Title: ASPDH, Aspartate dehydrogenase domain-containing protein, Homo sapiens [A6ND91]

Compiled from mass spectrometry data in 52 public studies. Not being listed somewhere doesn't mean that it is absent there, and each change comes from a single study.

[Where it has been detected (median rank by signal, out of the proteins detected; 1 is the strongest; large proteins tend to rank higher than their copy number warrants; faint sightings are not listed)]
kidney tubules; rank 370 of 5000 (1 study)
hepatocytes; rank 370 of 3500 (7 studies, 240 to 790)
bile; rank 320 of 2000 (2 studies, 210 to 420)
liver; rank 610 of 4700 (20 studies, middle half 440 to 780)
pancreatic cancer cell lines; rank 540 of 3500 (1 study)
primary hepatocytes; rank 730 of 4900 (3 studies, 630 to 770)
kidney; rank 640 of 3200 (7 studies, 570 to 1000)
hepatocyte spheroids; rank 750 of 3200 (3 studies, 560 to 1100)
tubulointerstitium; rank 530 of 1300 (1 study)
kidney cortex; rank 1100 of 4600 (2 studies, 620 to 1600)
kidney tubulointerstitium; rank 1800 of 6800 (1 study)
metastatic pancreatic ductal adenocarcinoma tumor; rank 2000 of 7000 (1 study)
liver spheroids; rank 1900 of 5900 (1 study)
BeWo b30 cells; rank 1600 of 4000 (1 study)
skeletal muscle; rank 3000 of 5100 (1 study)
Caco-2 cells; rank 3400 of 5200 (1 study)

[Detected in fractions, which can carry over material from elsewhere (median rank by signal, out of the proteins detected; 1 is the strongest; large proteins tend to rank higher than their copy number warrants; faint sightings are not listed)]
liver, RIPA-soluble fraction; rank 300 of 2200 (1 study)
liver, RIPA-insoluble fraction; rank 280 of 1600 (1 study)
pancreatic cancer cell lines, cell surface; rank 460 of 3600 (1 study)
liver, S9 fraction; rank 230 of 850 (1 study)
liver, low-speed pellet; rank 640 of 3600 (1 study)
liver, microsomes; rank 970 of 3800 (1 study)

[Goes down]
serum-free substitute vs fetal bovine serum at seeding, 1 week culture [3D spheroids of primary human hepatocytes]: 1.7-fold (n=4)
chromophobe renal cell carcinoma tumour vs adjacent healthy kidney tissue [adjacent non-tumour kidney tissue from patients with chromophobe renal cell carcinoma]: quantified only in healthy kidney (n=10)
hepatocellular carcinoma tumor vs adjacent non-tumor tissue [liver tissue from patients with hepatocellular carcinoma]: 11-fold (n=124)
hepatocellular carcinoma tumor vs matched adjacent non-tumor tissue [liver tissue of hepatocellular carcinoma patients]: 16-fold (n=8)
lymphocyte-rich hepatocellular carcinoma vs adjacent normal tissue [formalin-fixed paraffin-embedded liver tissue from patients with hepatocellular carcinoma]: 2.4-fold (n=13)
hepatocellular carcinoma tumor vs adjacent non-tumorous liver [immune cell-depleted cell pellets (tumor, hepatocyte and stromal cells) from liver tissue of patients with hepatocellular carcinoma]: 5.7-fold (n=29)
severe alcohol-related hepatitis vs healthy liver [RIPA-soluble protein fraction of human liver tissue]: 6.1-fold (n=11)
severe alcohol-related hepatitis vs alcohol-related cirrhosis [RIPA-soluble protein fraction of human liver tissue]: 3.5-fold (n=12)
severe alcohol-related hepatitis vs healthy liver [RIPA-insoluble protein fraction of human liver tissue]: 2.5-fold (n=11)

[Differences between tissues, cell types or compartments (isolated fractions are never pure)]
hepatic stellate cells vs hepatocytes [Homo sapiens]: quantified only in Hepatocytes (n=3)
liver sinusoidal endothelial cells vs hepatocytes [Homo sapiens]: quantified only in Hepatocytes (n=3)